# Polar metabolites detected in stool from healthy adults

Stool smears from healthy volunteers were extracted in methanol and water and profiled by hydrophilic-interaction liquid chromatography–mass spectrometry, switching between positive and negative ion modes. These volunteers served as the control group in a study of Crohn's disease, a relapsing-remitting inflammatory bowel disease. Faecal metabolites come from diet, host secretions and the gut microbiota together.

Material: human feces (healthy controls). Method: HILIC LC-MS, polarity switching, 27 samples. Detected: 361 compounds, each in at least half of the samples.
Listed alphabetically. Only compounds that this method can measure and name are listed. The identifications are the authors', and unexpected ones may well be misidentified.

Name	Found in
1-Aminocyclopropanecarboxylic acid	27/27
1-Methyladenosine	25/27
10-Hydroxy-2-decenoic acid	27/27
10-Hydroxydecanoic acid	25/27
12-Hydroxydodecanoic acid	23/27
14-Methylhexadecanoic acid	27/27
2,3-Dihydroxybenzoic acid	27/27
2,4-Dihydroxypteridine	24/27
2,6-Dihydroxypyridine	27/27
2-Aminoisobutyric acid	27/27
2-Hydroxy-4-(methylthio)butyric acid	26/27
2-Hydroxyglutaric acid	27/27
2-Hydroxyhexadecanoic acid	27/27
2-Hydroxyisocaproic acid	27/27
2-Hydroxypyridine	27/27
2-Hydroxytetradecanoic acid	18/27
2-Methylcitric acid	27/27
2-Oxoadipic acid	27/27
2-Oxoglutaric acid	27/27
2-Phosphoglyceric acid	22/27
3,4-Dihydroxybenzoic acid	27/27
3,4-Dihydroxymandelic acid	20/27
3,4-Dihydroxyphenylglycol	27/27
3-(2-Hydroxyphenyl)propanoic acid	27/27
3-Amino-4-hydroxybenzoic acid	27/27
3-Amino-5-hydroxybenzoic acid	27/27
3-Dehydroshikimic acid	27/27
3-Hydroxy-3-methylglutaric acid	27/27
3-Hydroxyanthranilic acid	27/27
3-Hydroxybenzaldehyde	27/27
3-Hydroxybenzyl alcohol	27/27
3-Hydroxybutyric acid	27/27
3-Hydroxykynurenine	15/27
3-Hydroxyoctanoic acid	27/27
3-Hydroxyvaleric acid	27/27
3-Methoxytyramine	15/27
3-Methoxytyrosine	27/27
3-Methyl-2-oxovaleric acid	27/27
3-Methyladenine	27/27
3-Methylglutaconic acid	27/27
3-Methylhistidine	27/27
4-Acetamidobutanoic acid	27/27
4-Aminobenzoic acid	27/27
4-Coumaric acid	27/27
4-Guanidinobutanoic acid	27/27
4-Hydroxybenzaldehyde	27/27
4-Hydroxybenzoic acid	27/27
4-Hydroxyphenylglycine	21/27
4-Hydroxyphenylpyruvic acid	27/27
4-Pyridoxic acid	27/27
5'-Deoxyadenosine	27/27
5-Aminolevulinic acid	27/27
5-Aminopentanoic acid	27/27
5-Hydroxylysine	16/27
5-Hydroxymethyluracil	26/27
5-Methylcytosine	17/27
6-Hydroxynicotinic acid	27/27
6-Methylthiopurine	27/27
9-Decenoic acid	27/27
Acetaminophen	25/27
Acetoacetic acid	27/27
Acetylcholine	26/27
Adenine	27/27
Adenosine	27/27
Adipic acid	27/27
ADP	14/27
ADP-ribose	18/27
Alanine	25/27
Allothreonine	27/27
Aminoadipic acid	27/27
AMP	26/27
Aniline-2-sulfonic acid	25/27
Anserine	27/27
Arachidic acid	27/27
Arachidonic acid	24/27
Arginine	27/27
Argininosuccinic acid	16/27
Ascorbic acid	27/27
Asparagine	27/27
Aspartic acid	27/27
Azelaic acid	27/27
Behenic acid	27/27
Benzaldehyde	14/27
Benzyl alcohol	24/27
beta-Alanine	27/27
Betaine	27/27
Biotin	27/27
Butyric acid	27/27
Caffeic acid	27/27
CAR 2:0	27/27
CAR 3:0	27/27
CAR 4:0	27/27
Carnitine	27/27
Carnosine	16/27
Cholic acid	26/27
Choline	27/27
cis-4-Hydroxy-D-proline	27/27
cis-Aconitic acid	25/27
Citraconic acid	27/27
Citramalic acid	27/27
Citric acid	27/27
Citrulline	27/27
CMP	23/27
Cortexolone	17/27
Creatine	27/27
Creatinine	27/27
Crotonic acid	27/27
Cysteic acid	19/27
Cysteine	27/27
Cysteinesulfinic acid	27/27
Cysteinylglycine	27/27
Cystine	17/27
Cytidine	27/27
Cytosine	22/27
dCMP	16/27
Decanoic acid	27/27
Dehydroascorbic acid	25/27
delta-Valerolactone	27/27
Deoxycarnitine	27/27
Deoxycholic acid	27/27
Deoxycytidine	27/27
Deoxyguanosine	27/27
Deoxyribose	27/27
Deoxyuridine	25/27
Dethiobiotin	15/27
dGMP	25/27
Diaminopimelic acid	23/27
Diethanolamine	27/27
Diethyl 2-methyl-3-oxosuccinate	27/27
Dihydrobiopterin	26/27
Dihydrouracil	15/27
Dihydroxyacetone phosphate	21/27
Dimethylarginine	27/27
Dimethylglycine	27/27
Docosahexaenoic acid	14/27
DOPA	26/27
Dopamine	27/27
dTMP	24/27
EPA	27/27
Epinephrine	26/27
Erucic acid	23/27
FA 12:1	23/27
FA 13:0	27/27
FA 18:3	27/27
FA 19:1	27/27
FA 20:1	27/27
FA 20:3	24/27
FA 22:5	15/27
FA 24:1	25/27
FA 9:0	27/27
Ferulic acid	27/27
Fructose	27/27
Fructose 6-phosphate	27/27
Fumaric acid	27/27
GABA	27/27
Galactaric acid	25/27
Galactosamine	27/27
Galactose 1-phosphate	19/27
Galacturonic acid	27/27
Glucosamine	24/27
Glucosamine 6-phosphate	19/27
Glucosaminic acid	26/27
Glucose	27/27
Glucose 6-phosphate	27/27
Glucuronolactone	27/27
Glutamic acid	27/27
Glutamine	27/27
Glutaric acid	27/27
Glutarylcarnitine	20/27
Glyceraldehyde 3-phosphate	21/27
Glyceric acid	27/27
Glycerol	27/27
Glycerol 3-phosphate	26/27
Glycerophosphocholine	27/27
Glycine	27/27
Glycocholic acid	18/27
Glycolic acid	27/27
GMP	18/27
Guaiacol	27/27
Guanidinosuccinic acid	21/27
Guanidoacetic acid	27/27
Guanine	27/27
Guanosine	27/27
Gulonolactone	27/27
Heneicosanoic acid	22/27
Heptanoic acid	27/27
Hexanoic acid	27/27
Hippuric acid	27/27
Histamine	26/27
Histidine	27/27
Homocysteine	27/27
Homoserine	27/27
Hydroquinone	24/27
Hypotaurine	27/27
Hypoxanthine	27/27
Imidazoleacetic acid	27/27
Indole-3-acetic acid	25/27
Indole-3-pyruvic acid	27/27
Indoxyl glucoside	21/27
Inosine	27/27
Isoleucine	27/27
Itaconic acid	27/27
Kynurenic acid	27/27
Kynurenine	27/27
Lactose	19/27
Lauric acid	27/27
Leucine	27/27
Lignoceric acid	27/27
Linoleic acid	27/27
Lithocholic acid	27/27
Lumichrome	27/27
Lysine	27/27
Maleamic acid	27/27
Maleic acid	27/27
Maleimide	27/27
Malic acid	27/27
Malonic acid	27/27
Mandelic acid	27/27
Mannitol	27/27
Mannosamine	22/27
Melatonin	21/27
Mesaconic acid	27/27
Mesoxalic acid	20/27
Methionine	27/27
Methyl 4-aminobutyrate	27/27
Methyl galactoside	27/27
Methyl indole-3-acetate	27/27
Methyl vanillate	27/27
Methylarginine	24/27
Methylglutaric acid	27/27
Methylguanidine	19/27
Methyllysine	24/27
Methylmalonic acid	27/27
Methylthioadenosine	19/27
Mevalolactone	27/27
Mevalonic acid	27/27
MG 18:1	21/27
Monoethyl malonate	27/27
myo-Inositol	27/27
Myristic acid	27/27
Myristoleic acid	23/27
N-Acetylalanine	27/27
N-Acetylasparagine	27/27
N-Acetylaspartic acid	27/27
N-Acetylcysteine	26/27
N-Acetylglucosamine	27/27
N-Acetylglucosaminylamine	27/27
N-Acetylglutamic acid	27/27
N-Acetylglutamine	27/27
N-Acetylglycine	27/27
N-Acetylleucine	27/27
N-Acetylmethionine	27/27
N-Acetylneuraminic acid	27/27
N-Acetylphenylalanine	20/27
N-Acetylputrescine	27/27
N-Acetylserine	27/27
N-Acetylserotonin	21/27
N-Acetyltryptophan	26/27
N-alpha-Acetyllysine	27/27
N-Carbamoylaspartic acid	14/27
N-Formylglycine	27/27
N-Formylmethionine	27/27
N-Methylaspartic acid	24/27
N-Methylglutamic acid	27/27
NAD+	24/27
Nicotinamide	27/27
Nicotinamide mononucleotide	24/27
Nicotinic acid	27/27
Nonadecanoic acid	25/27
Norepinephrine	26/27
Normetanephrine	17/27
O-Acetylserine	27/27
O-Succinylhomoserine	26/27
Octanoic acid	27/27
Octopamine	27/27
Oleic acid	27/27
Ophthalmic acid	24/27
Ornithine	27/27
Orotic acid	27/27
Oxalic acid	27/27
Palmitic acid	27/27
Palmitoleic acid	27/27
Paraxanthine	21/27
Pentadecanoic acid	27/27
Phenylacetaldehyde	23/27
Phenylalanine	27/27
Phenylethanolamine	27/27
Phenylpyruvic acid	27/27
Phosphoserine	15/27
Picolinic acid	27/27
Pimelic acid	27/27
Pinitol	22/27
Pipecolic acid	27/27
Proline	27/27
Protoporphyrin	14/27
Pterin	21/27
Pyridoxal	27/27
Pyridoxine	27/27
Pyroglutamic acid	27/27
Pyruvic acid	27/27
Quinic acid	27/27
Quinolinic acid	27/27
Raffinose	27/27
Rhamnose	27/27
Riboflavin	17/27
Ribose	27/27
Ribose phosphate	23/27
Ricinoleic acid	27/27
S-Adenosylmethionine	24/27
Salicylamide	27/27
Salicylic acid	27/27
Salsolinol	27/27
Sarcosine	24/27
Sedoheptulose	24/27
Sedoheptulose 7-phosphate	21/27
Serine	27/27
Serotonin	24/27
Shikimic acid	27/27
Sorbic acid	27/27
Sphinganine	27/27
Stachydrine	27/27
Stachyose	17/27
Stearic acid	27/27
Suberic acid	27/27
Succinic acid	27/27
Sucrose	26/27
Tartaric acid	27/27
Taurine	27/27
Tetrahydrofolic acid	15/27
Theophylline	23/27
Thiamine	19/27
Thiamine monophosphate	14/27
Threonine	27/27
Thymidine	25/27
Thymine	27/27
trans,trans-Muconic acid	27/27
trans-3-Hexenoic acid	27/27
trans-4-Hydroxyproline	27/27
Trehalose	27/27
Tricosanoic acid	23/27
Trigonelline	27/27
Trimethyllysine	27/27
Tryptophan	27/27
Tryptophanamide	16/27
Tyramine	27/27
Tyrosine	27/27
UMP	27/27
Undecanoic acid	27/27
Uracil	27/27
Uric acid	27/27
Uridine	27/27
Urocanic acid	27/27
Valeric acid	27/27
Valine	27/27
Vanillylmandelic acid	27/27
Xanthine	24/27
Xanthosine	18/27
Xanthurenic acid	26/27
Ximenynic acid	27/27
Xylitol	27/27
Xylose	27/27

The panel spans amino acids, nucleotides and nucleosides, short- to very-long-chain fatty acids, primary and secondary bile acids (cholic, glycocholic, deoxycholic and lithocholic acid), and plant phenolics such as ferulic, caffeic and quinic acid. Bacterial products like diaminopimelic acid, a cell-wall component, and indole-3-acetic acid point to the microbial contribution. Diet and medication leave traces too, for example paraxanthine from caffeine and acetaminophen.